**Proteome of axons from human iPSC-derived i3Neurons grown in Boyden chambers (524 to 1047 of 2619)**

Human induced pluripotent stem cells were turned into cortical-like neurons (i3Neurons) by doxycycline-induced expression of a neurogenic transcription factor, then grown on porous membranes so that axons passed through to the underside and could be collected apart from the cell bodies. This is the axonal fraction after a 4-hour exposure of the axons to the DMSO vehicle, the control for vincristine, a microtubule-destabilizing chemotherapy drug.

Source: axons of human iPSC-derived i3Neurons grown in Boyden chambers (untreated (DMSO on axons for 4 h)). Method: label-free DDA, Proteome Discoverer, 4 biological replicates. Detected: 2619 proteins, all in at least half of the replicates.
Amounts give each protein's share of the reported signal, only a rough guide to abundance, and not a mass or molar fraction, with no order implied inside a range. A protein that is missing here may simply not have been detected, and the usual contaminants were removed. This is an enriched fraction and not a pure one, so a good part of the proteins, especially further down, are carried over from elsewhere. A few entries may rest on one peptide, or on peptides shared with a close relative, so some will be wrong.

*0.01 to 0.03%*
  AASDHPPT; annotated in: cytoplasm and cytosol
  ACACA; annotated in: cytoplasm and cytosol
  ACADVL; annotated in: mitochondrion
  ACAT1; annotated in: mitochondrion
  ACTN1; annotated in: cytoplasm and cytoskeleton
  ADAM11; annotated in: presynaptic cell membrane and perikaryon
  ADSL
  AGK; annotated in: mitochondrion
  AGPAT4; annotated in: endoplasmic reticulum
  AHSA1; annotated in: cytoplasm and cytosol
  AK1; annotated in: cytoplasm
  AK3; annotated in: mitochondrion
  AKR1C1; annotated in: cytoplasm and cytosol
  AMPH; annotated in: cytoplasmic vesicle and secretory vesicle
  ANK1; annotated in: cytoplasm and cytoskeleton
  ANKFY1; annotated in: cytoplasm and endosome membrane
  ANXA2; annotated in: secreted and extracellular space
  AP3D1; annotated in: cytoplasm and Golgi
  APMAP; annotated in: membrane
  ARF4; annotated in: Golgi and membrane
  ARF5; annotated in: Golgi and cytoplasm
  ARHGAP35; annotated in: cytoplasm and cytoskeleton
  ASS1; annotated in: cytoplasm and cytosol
  ATAD3A; annotated in: mitochondrion
  ATP2B1; annotated in: cell membrane and basolateral cell membrane
  ATP2B2; annotated in: cell membrane and synapse
  ATP2B4; annotated in: cell membrane and cell projection
  ATP5F1D; annotated in: mitochondrion
  ATP5MG; annotated in: mitochondrion
  ATP6AP1; annotated in: endoplasmic reticulum and cytoplasmic vesicle
  ATP6V0C; annotated in: cytoplasmic vesicle and clathrin-coated vesicle membrane
  ATP6V1D; annotated in: membrane and cytoplasmic vesicle
  ATP8A2; annotated in: membrane and Golgi
  ATP9A; annotated in: early endosome membrane and recycling endosome membrane
  ATXN10; annotated in: cytoplasm and perinuclear region
  BAX; annotated in: mitochondrion and cytoplasm
  BSCL2; annotated in: endoplasmic reticulum and lipid droplet
  CADM1; annotated in: cell membrane and synapse
  CADM2; annotated in: cell membrane and synapse
  CADM3; annotated in: cell membrane and cell junction
  CAP2; annotated in: cell membrane
  CAPZA2
  CD276; annotated in: membrane
  CD47; annotated in: cell membrane
  CDC37; annotated in: cytoplasm
  CDC42; annotated in: cell membrane and cytoplasm
  CKMT1A; annotated in: mitochondrion
  CLASP1; annotated in: cytoplasm and cytoskeleton
  CLCN6; annotated in: late endosome membrane
  CLDN6; annotated in: cell junction and tight junction
  CMIP; annotated in: nucleus and cytoplasm
  CNP; annotated in: membrane and melanosome
  CNTNAP1; annotated in: membrane and cell junction
  COPB1; annotated in: cytoplasm and Golgi
  COPB2; annotated in: cytoplasm and cytosol
  COPS3; annotated in: cytoplasm and nucleus
  COPS4; annotated in: cytoplasm and nucleus
  CORO1B; annotated in: cytoplasm and cytoskeleton
  COX5A; annotated in: mitochondrion
  CPNE1; annotated in: nucleus and cytoplasm
  CRIP2
  CSDE1; annotated in: cytoplasm and stress granule
  CSNK2B; annotated in: nucleus
  CTNND1; annotated in: cell junction and adherens junction
  CTPS1; annotated in: cytoplasm and cytosol
  CTTN; annotated in: cytoplasm and cytoskeleton
  CUL5; annotated in: nucleus
  CYB5R1; annotated in: membrane
  CYC1; annotated in: mitochondrion
  CYCS; annotated in: mitochondrion
  CYP51A1; annotated in: endoplasmic reticulum and microsome membrane
  DAAM1; annotated in: cytoplasm and cytoskeleton
  DARS1; annotated in: cytoplasm and cytosol
  DBNL; annotated in: cytoplasm and cytoskeleton
  DDX1; annotated in: nucleus and cytoplasm
  DDX3X; annotated in: cell membrane and nucleus
  DHCR7; annotated in: endoplasmic reticulum
  DMXL2; annotated in: cytoplasmic vesicle and secretory vesicle
  DNAJA2; annotated in: membrane
  DNAJC13; annotated in: early endosome and early endosome membrane
  DPYS
  DYNC1LI2; annotated in: cytoplasm and cytoskeleton
  EIF3A; annotated in: cytoplasm
  EIF3D; annotated in: cytoplasm
  EIF4A2
  EIF4G2
  EIF5; annotated in: cytoplasm
  ELAVL2
  EML4; annotated in: cytoplasm and cytoskeleton
  EPB41; annotated in: cytoplasm and cytoskeleton
  EPHB2; annotated in: cell membrane and cell projection
  ESYT1; annotated in: endoplasmic reticulum and cell membrane
  EXOC2; annotated in: midbody and midbody ring
  EXOC4; annotated in: midbody and midbody ring
  EXOC5; annotated in: cytoplasm and midbody
  EZR; annotated in: apical cell membrane and cell projection
  FABP3; annotated in: cytoplasm
  FABP5; annotated in: cytoplasm and nucleus
  FARSB; annotated in: cytoplasm
  FHL1; annotated in: cytoplasm and nucleus
  FLOT2; annotated in: cell membrane and membrane
  FMNL2; annotated in: cytoplasm
  FTH1; annotated in: cytoplasm and lysosome
  GAA; annotated in: lysosome
  GABARAPL2; annotated in: cytoplasmic vesicle and autophagosome
  GAK; annotated in: cytoplasm and perinuclear region
  GATD3B
  GBA1; annotated in: lysosome
  GCN1; annotated in: cytoplasm
  GGT7; annotated in: membrane
  GLO1
  GLRX3; annotated in: cytoplasm and cytosol
  GLS; annotated in: mitochondrion and cytoplasm
  GNA13; annotated in: cell membrane and melanosome
  GNAI3; annotated in: cytoplasm and cell membrane
  GNB2; annotated in: cytoplasm and perinuclear region
  GPHN; annotated in: postsynaptic cell membrane and cell membrane
  GPRIN1; annotated in: cell membrane and cell projection
  GPS1; annotated in: cytoplasm and nucleus
  GPSM1; annotated in: cytoplasm and cytosol
  GRHPR
  GSR; annotated in: mitochondrion and cytoplasm
  GSS
  HAGH; annotated in: mitochondrion and cytoplasm
  HNRNPA1; annotated in: nucleus and cytoplasm
  HNRNPA2B1; annotated in: nucleus and nucleoplasm
  HNRNPU; annotated in: nucleus and chromosome
  HSD17B4; annotated in: peroxisome
  IARS2; annotated in: mitochondrion
  IMPA1; annotated in: cytoplasm
  IMPDH2; annotated in: cytoplasm and nucleus
  IPO7; annotated in: cytoplasm and nucleus
  ISOC1
  IST1; annotated in: cytoplasmic vesicle and cytoplasm
  ITGB1; annotated in: cell membrane and cell projection
  KCTD12; annotated in: presynaptic cell membrane and postsynaptic cell membrane
  KCTD8; annotated in: presynaptic cell membrane and postsynaptic cell membrane
  KIDINS220; annotated in: membrane and late endosome
  KLC2; annotated in: cytoplasm and cytoskeleton
  KRAS; annotated in: cell membrane and endomembrane system
  KRT19
  LAMP1; annotated in: lysosome and endosome membrane
  LANCL1; annotated in: cytoplasm and cell membrane
  LAP3; annotated in: cytoplasm
  LARP1; annotated in: cytoplasm and cytoplasmic granule
  LARS1; annotated in: cytoplasm
  LETM1; annotated in: mitochondrion
  LTA4H; annotated in: cytoplasm
  LYPLA2; annotated in: cytoplasm
  MAOB; annotated in: mitochondrion
  MAPK1; annotated in: cytoplasm and cytoskeleton
  MARCKSL1; annotated in: cytoplasm and cytoskeleton
  ME2; annotated in: mitochondrion
  MGST3; annotated in: mitochondrion
  MPP2; annotated in: cytoplasm and cytoskeleton
  MTCH1; annotated in: mitochondrion
  MVK; annotated in: cytoplasm and peroxisome
  MYL12B
  MYL6
  NAPA; annotated in: cell membrane
  NCDN; annotated in: cytoplasm and cytosol
  NCSTN; annotated in: membrane and cytoplasmic vesicle membrane
  NDUFB10; annotated in: mitochondrion
  NDUFS8; annotated in: mitochondrion
  NEGR1; annotated in: cell membrane
  NLN; annotated in: mitochondrion and cytoplasm
  NME2; annotated in: cytoplasm and cell projection
  NSDHL; annotated in: endoplasmic reticulum and lipid droplet
  NT5C2; annotated in: cytoplasm and cytosol
  NT5DC2; annotated in: cytoplasm
  NUTF2; annotated in: cytoplasm and cytosol
  OSBP; annotated in: cytoplasm and cytosol
  OSBPL8; annotated in: endoplasmic reticulum and nucleus
  OXSR1; annotated in: cytoplasm
  PA2G4; annotated in: cytoplasm and nucleus
  PAICS
  PAK1; annotated in: cytoplasm and cell junction
  PCBP2; annotated in: nucleus and cytoplasm
  PDIA6; annotated in: endoplasmic reticulum and cell membrane
  PEPD
  PFAS; annotated in: cytoplasm
  PFKL; annotated in: cytoplasm
  PGLS; annotated in: cytoplasm
  PIN1; annotated in: nucleus and cytoplasm
  PLBD2; annotated in: lysosome
  PLCG1; annotated in: cell projection and lamellipodium
  PLXNA1; annotated in: cell membrane
  PPA1; annotated in: cytoplasm
  PPIP5K2; annotated in: cytoplasm and cytosol
  PPM1A; annotated in: nucleus and cytoplasm
  PPM1B; annotated in: cytoplasm and cytosol
  PPM1E; annotated in: nucleus and cytoplasm
  PPP2R5D; annotated in: cytoplasm and nucleus
  PRDX3; annotated in: mitochondrion and cytoplasm
  PRKDC; annotated in: nucleus and nucleolus
  PRMT5; annotated in: cytoplasm and nucleus
  PRR36
  PRXL2A; annotated in: cytoplasm and secreted
  PSAP; annotated in: lysosome and secreted
  PSMA5; annotated in: cytoplasm and nucleus
  PSMB2; annotated in: cytoplasm and nucleus
  PSMB3; annotated in: cytoplasm and nucleus
  PSMB4; annotated in: cytoplasm and nucleus
  PSMB7; annotated in: cytoplasm and nucleus
  PSMC1; annotated in: cytoplasm and nucleus
  PSMC5; annotated in: cytoplasm and nucleus
  PSMC6; annotated in: cytoplasm and nucleus
  PSMD7
  PSMD8
  PTPA; annotated in: cytoplasm and nucleus
  PTPN1; annotated in: endoplasmic reticulum
  QDPR
  RAB18; annotated in: endoplasmic reticulum and Golgi
  RAB35; annotated in: cell membrane and membrane
  RAB3GAP2; annotated in: cytoplasm and endoplasmic reticulum
  RAB5B; annotated in: cell membrane and early endosome membrane
  RAB5C; annotated in: cell membrane and early endosome membrane
  RAB6B; annotated in: Golgi and endoplasmic reticulum
  RABGAP1; annotated in: cytoplasm and cytosol
  RALA; annotated in: cell membrane and cleavage furrow
  RARS1; annotated in: cytoplasm and cytosol
  RHOA; annotated in: cell membrane and cytoplasm
  RNH1; annotated in: cytoplasm and nucleus
  RO60; annotated in: cytoplasm
  RPLP0; annotated in: nucleus and cytoplasm
  RPLP2
  RPN2; annotated in: endoplasmic reticulum
  RPS3; annotated in: cytoplasm and nucleus
  RPSA; annotated in: cell membrane and cytoplasm
  RTCB; annotated in: nucleus and cytoplasm
  SAMM50; annotated in: mitochondrion and cytoplasm
  SARM1; annotated in: cytoplasm and cell projection
  SBF1; annotated in: cytoplasm and perinuclear region
  SCAMP5; annotated in: cell membrane and Golgi
  SCARB2; annotated in: lysosome
  SCG2; annotated in: secreted
  SCG3; annotated in: cytoplasmic vesicle and secretory vesicle
  SCGN; annotated in: cytoplasm and secreted
  SDHA; annotated in: mitochondrion
  SEC22B; annotated in: endoplasmic reticulum and Golgi
  SEPTIN6; annotated in: cytoplasm and cytoskeleton
  SERPINH1; annotated in: endoplasmic reticulum
  SGTA; annotated in: cytoplasm and nucleus
  SH3BGRL3; annotated in: cytoplasm and cytosol
  SH3GLB2; annotated in: cytoplasm
  SHTN1; annotated in: perikaryon and cell projection
  SLC25A22; annotated in: mitochondrion
  SLC25A24; annotated in: mitochondrion
  SNAP25; annotated in: cytoplasm and perinuclear region
  SNX4; annotated in: early endosome membrane
  SOD1; annotated in: cytoplasm and nucleus
  SRC; annotated in: cell membrane and mitochondrion
  SRI; annotated in: cytoplasm and sarcoplasmic reticulum membrane
  SSBP1; annotated in: mitochondrion
  STOML2; annotated in: cell membrane and mitochondrion
  STRAP; annotated in: cytoplasm and nucleus
  STX7; annotated in: early endosome membrane
  SYN1; annotated in: synapse and Golgi
  TBC1D24; annotated in: cell membrane and cytoplasm
  TBCD; annotated in: cell junction and tight junction
  THY1; annotated in: cell membrane
  TMEM30A; annotated in: membrane and cell membrane
  TMOD2; annotated in: cytoplasm and cytoskeleton
  TMSB10; annotated in: cytoplasm and cytoskeleton
  TOMM40; annotated in: mitochondrion
  TP53I11; annotated in: membrane
  TPM4; annotated in: cytoplasm and cytoskeleton
  TPP2; annotated in: cytoplasm and nucleus
  TRIM36; annotated in: cytoplasm and cytoplasmic vesicle
  TXNL1; annotated in: cytoplasm and nucleus
  UBA6
  UBE2O; annotated in: cytoplasm and nucleus
  UBE2V1; annotated in: nucleus
  UBR2; annotated in: nucleus and chromosome
  UQCRFS1; annotated in: mitochondrion
  USP24
  USP7; annotated in: nucleus and cytoplasm
  VARS1
  VBP1; annotated in: cytoplasm and nucleus
  VIM; annotated in: cytoplasm and cytoskeleton
  VPS26B; annotated in: cytoplasm and membrane
  VTA1; annotated in: cytoplasm and endosome membrane
  XPNPEP1; annotated in: cytoplasm and cytosol
  XPO7; annotated in: cytoplasm and nucleus
  XRCC6; annotated in: nucleus and chromosome
  YKT6; annotated in: cytoplasm and cytosol

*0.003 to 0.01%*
  AAK1; annotated in: cell membrane and membrane
  AARSD1; annotated in: cytoplasm
  AASS; annotated in: mitochondrion
  ABHD10; annotated in: mitochondrion
  ACAA2; annotated in: mitochondrion
  ACP1; annotated in: cytoplasm
  ACTR10; annotated in: cytoplasm and cytoskeleton
  AGAP3; annotated in: cytoplasm
  AHCYL2; annotated in: cytoplasm and microsome
  AK2; annotated in: mitochondrion
  AKR7A2; annotated in: mitochondrion and Golgi
  ALCAM; annotated in: cell membrane and cell projection
  ALDH18A1; annotated in: mitochondrion
  ALDH2; annotated in: mitochondrion
  ALDH3A2; annotated in: microsome membrane and endoplasmic reticulum
  ALDH4A1; annotated in: mitochondrion
  AP2S1; annotated in: cell membrane and membrane
  APP; annotated in: cell membrane and membrane
  ARF6; annotated in: cytoplasm and cytosol
  ARHGAP1; annotated in: cytoplasm
  ARHGEF7; annotated in: cell junction and focal adhesion
  ARPC5; annotated in: cytoplasm and cytoskeleton
  ATCAY; annotated in: cell projection and axon
  ATP5MF; annotated in: mitochondrion
  BPNT1
  BTF3; annotated in: cytoplasm and nucleus
  BZW1
  BZW2; annotated in: cytoplasm
  CAB39; annotated in: cytoplasm
  CACYBP; annotated in: nucleus and cytoplasm
  CARM1; annotated in: nucleus and cytoplasm
  CBR1; annotated in: cytoplasm
  CCAR1; annotated in: cytoplasm and perinuclear region
  CD200; annotated in: cell membrane
  CD63; annotated in: cell membrane and lysosome
  CDC42BPB; annotated in: cytoplasm and cell membrane
  CDIPT; annotated in: endoplasmic reticulum and cell membrane
  CDK5; annotated in: cytoplasm and nucleus
  CHCHD3; annotated in: mitochondrion and cytoplasm
  CISD1; annotated in: mitochondrion
  CKAP4; annotated in: endoplasmic reticulum and cell membrane
  CMPK1; annotated in: nucleus and cytoplasm
  CNTFR; annotated in: cell membrane
  CNTNAP2; annotated in: membrane and cell projection
  COPG2; annotated in: cytoplasm and cytosol
  COPS5; annotated in: cytoplasm and cytosol
  COPS6; annotated in: nucleus and cytoplasm
  CPNE3; annotated in: nucleus and cytoplasm
  CPT2; annotated in: mitochondrion
  CRAT; annotated in: endoplasmic reticulum and peroxisome
  CSK; annotated in: cytoplasm and cell membrane
  CSNK1A1; annotated in: cytoplasm and cytoskeleton
  CUL1
  CUL2; annotated in: nucleus
  CUL4B; annotated in: cytoplasm and nucleus
  CUTA
  CYB5B; annotated in: mitochondrion
  CYRIB; annotated in: membrane and mitochondrion
  DCTN3; annotated in: cytoplasm and cytoskeleton
  DDT; annotated in: cytoplasm
  DDX46; annotated in: nucleus and cajal body
  DHX9; annotated in: nucleus and nucleoplasm
  DIABLO; annotated in: mitochondrion and cytoplasm
  DIP2B; annotated in: cell projection and dendrite
  DLG3
  DLGAP4; annotated in: membrane
  DTD1; annotated in: nucleus and cytoplasm
  DYNLT1; annotated in: Golgi and cytoplasm
  EBP; annotated in: endoplasmic reticulum and nucleus
  ECH1; annotated in: mitochondrion and peroxisome
  EEF1B2
  EEF1D; annotated in: nucleus
  EFTUD2; annotated in: nucleus
  EIF3B; annotated in: cytoplasm and stress granule
  EPHA4; annotated in: cell membrane and cell projection
  EPRS1; annotated in: cytoplasm and cytosol
  EPS15L1; annotated in: cell membrane and nucleus
  ETF1; annotated in: cytoplasm
  EXOC3; annotated in: cytoplasm and perinuclear region
  EXOC8; annotated in: cytoplasm and perinuclear region
  FGD4; annotated in: cytoplasm and cytoskeleton
  FKBP1A; annotated in: cytoplasm and cytosol
  FKBP3; annotated in: nucleus
  FLII; annotated in: nucleus and cytoplasm
  FLOT1; annotated in: cell membrane and endosome
  FNBP1L; annotated in: cytoplasm and cytoskeleton
  FXYD6; annotated in: cell membrane
  FYN; annotated in: cytoplasm and nucleus
  GBE1
  GDPD1; annotated in: cytoplasm and membrane
  GET3; annotated in: cytoplasm and endoplasmic reticulum
  GGH; annotated in: secreted and extracellular space
  GNA11; annotated in: cell membrane and cytoplasm
  GNG2; annotated in: cell membrane
  GRB2; annotated in: nucleus and cytoplasm
  GRIP1; annotated in: cytoplasmic vesicle and perikaryon
  GRK2; annotated in: cytoplasm and cell membrane
  GSDME; annotated in: cell membrane and cytoplasm
  GSK3A
  GSTO1; annotated in: cytoplasm and cytosol
  HDAC6; annotated in: cytoplasm and cytoskeleton
  HGS; annotated in: cytoplasm and early endosome membrane
  HPRT1; annotated in: cytoplasm
  HSP90AB4P; annotated in: cytoplasm
  HSPA2; annotated in: cytoplasm and cytoskeleton
  HSPA4L; annotated in: cytoplasm and nucleus
  IARS1; annotated in: cytoplasm and cytosol
  IDH3A; annotated in: mitochondrion
  ITFG1; annotated in: secreted and membrane
  KALRN; annotated in: cytoplasm and cytoskeleton
  KIF5A; annotated in: cytoplasm and perinuclear region
  KLC4; annotated in: cytoplasm and cytoskeleton
  KPNA3; annotated in: cytoplasm and nucleus
  LAMP2; annotated in: lysosome and endosome membrane
  LANCL2; annotated in: nucleus and cytoplasm
  LCMT1
  MAP7D1; annotated in: cytoplasm and cytoskeleton
  MAPK8IP3; annotated in: cytoplasm and Golgi
  MAPRE3; annotated in: cytoplasm and cytoskeleton
  MARS1; annotated in: cytoplasm and cytosol
  MAT2A
  MB21D2
  MEAK7; annotated in: membrane and cytoplasm
  MMS19; annotated in: nucleus and cytoplasm
  MT-ND4; annotated in: mitochondrion
  MYADM; annotated in: membrane
  NACA; annotated in: cytoplasm and nucleus
  NAMPT; annotated in: nucleus and cytoplasm
  NAPG; annotated in: membrane and Golgi
  NCAM2; annotated in: cell membrane
  NDUFA10; annotated in: mitochondrion
  NDUFA4; annotated in: mitochondrion
  NIPSNAP3A; annotated in: cytoplasm and cytosol
  NPTN; annotated in: cell membrane and postsynaptic density
  NRBP1; annotated in: cytoplasm and cell cortex
  NRDC; annotated in: mitochondrion and cell projection
  NSFL1C; annotated in: nucleus and Golgi
  NUCB1; annotated in: Golgi and cytoplasm
  NUDT3; annotated in: cytoplasm and nucleus
  OGA; annotated in: nucleus and cytoplasm
  PANK4; annotated in: cytoplasm
  PCCA; annotated in: mitochondrion
  PCDH1; annotated in: cell junction and cell membrane
  PCDH9; annotated in: cell membrane
  PFDN5; annotated in: nucleus and cytoplasm
  PFKP; annotated in: cytoplasm
  PGK2; annotated in: cytoplasm
  PGM3
  PHPT1; annotated in: cytoplasm
  PIP4K2B; annotated in: endoplasmic reticulum and cell membrane
  PITHD1; annotated in: cytoplasm
  PLAA; annotated in: nucleus and cytoplasm
  PLCL1; annotated in: cytoplasm
  PLXNA3; annotated in: cell membrane
  PMPCA; annotated in: mitochondrion
  POR; annotated in: endoplasmic reticulum
  PPME1
  PPP1CA; annotated in: cytoplasm and nucleus
  PPP1CB; annotated in: cytoplasm and nucleus
  PPP1R21; annotated in: early endosome
  PPP3CA; annotated in: cytoplasm and cell membrane
  PRMT1; annotated in: nucleus and nucleoplasm
  PRPSAP2
  PTPN11; annotated in: cytoplasm and nucleus
  PTPRS; annotated in: cell membrane and cell projection
  RAB5A; annotated in: cell membrane and early endosome membrane
  RAB8B; annotated in: cell membrane and cytoplasmic vesicle
  RANBP1
  RAP1B; annotated in: cell membrane and cytoplasm
  RCN1; annotated in: endoplasmic reticulum
  RCN2; annotated in: endoplasmic reticulum
  REEP5; annotated in: endoplasmic reticulum and sarcoplasmic reticulum membrane
  RELCH; annotated in: recycling endosome and Golgi
  RHOT1; annotated in: mitochondrion
  RIC8A; annotated in: cytoplasm and cell cortex
  RPL3; annotated in: nucleus and nucleolus
  RPL4; annotated in: cytoplasm
  RPL6; annotated in: cytoplasm and cytosol
  RPL7; annotated in: cytoplasm
  RPS16; annotated in: cytoplasm and nucleus
  RPS2; annotated in: cytoplasm and nucleus
  RPS3A; annotated in: cytoplasm and nucleus
  RPS4X; annotated in: cytoplasm and nucleus
  RPS7; annotated in: cytoplasm and cytoskeleton
  RPS9; annotated in: cytoplasm and nucleus
  SAR1A; annotated in: endoplasmic reticulum and Golgi
  SEC23A; annotated in: cytoplasmic vesicle and copii-coated vesicle membrane
  SEC24C; annotated in: cytoplasmic vesicle and copii-coated vesicle membrane
  SEC31A; annotated in: cytoplasm and cytoplasmic vesicle
  SERINC1; annotated in: endoplasmic reticulum
  SF3A1; annotated in: nucleus
  SF3B3; annotated in: nucleus
  SFPQ; annotated in: nucleus and cytoplasm
  SHOC2; annotated in: cytoplasm and nucleus
  SKP1
  SLC1A2; annotated in: cell membrane
  SLC25A12; annotated in: mitochondrion
  SLC2A3; annotated in: cell membrane and perikaryon
  SLC7A5; annotated in: apical cell membrane and cell membrane
  SLIT2; annotated in: secreted
  SMS
  SNRNP200; annotated in: nucleus
  SNX30; annotated in: early endosome membrane
  SOD2; annotated in: mitochondrion
  SRGAP1
  SRM
  STK39; annotated in: cytoplasm and nucleus
  STMN2; annotated in: cytoplasm and perinuclear region
  SUGT1; annotated in: cytoplasm and nucleus
  SURF4; annotated in: endoplasmic reticulum and Golgi
  SYNGR3; annotated in: cytoplasmic vesicle and secretory vesicle
  SYNJ1; annotated in: cytoplasm and perinuclear region
  TFG; annotated in: endoplasmic reticulum
  TIMM44; annotated in: mitochondrion
  TIMM50; annotated in: mitochondrion and nucleus
  TLN2; annotated in: cytoplasm and cell junction
  TMED10; annotated in: endoplasmic reticulum and Golgi
  TMEM33; annotated in: endoplasmic reticulum and melanosome
  TPM1; annotated in: cytoplasm and cytoskeleton
  TSN; annotated in: cytoplasm and nucleus
  TTLL12; annotated in: cytoplasm and midbody
  TUBB6; annotated in: cytoplasm and cytoskeleton
  TWF2; annotated in: cytoplasm and cytoskeleton
  TXNDC17; annotated in: cytoplasm
  TXNRD1; annotated in: cytoplasm and nucleus
  UBE2M
  UPF1; annotated in: cytoplasm and p-body
  USO1; annotated in: cytoplasm and cytosol
  VAC14; annotated in: endosome membrane and microsome membrane
  VANGL2; annotated in: cell membrane
  VAPA; annotated in: endoplasmic reticulum and cell membrane
  VPS26A; annotated in: cytoplasm and endosome membrane
  VPS29; annotated in: cytoplasm and membrane
  WASF1; annotated in: cytoplasm and cytoskeleton
  WDR7
  WNK2; annotated in: cytoplasm and cell membrane
  XKR7; annotated in: cell membrane
  XPOT; annotated in: nucleus and cytoplasm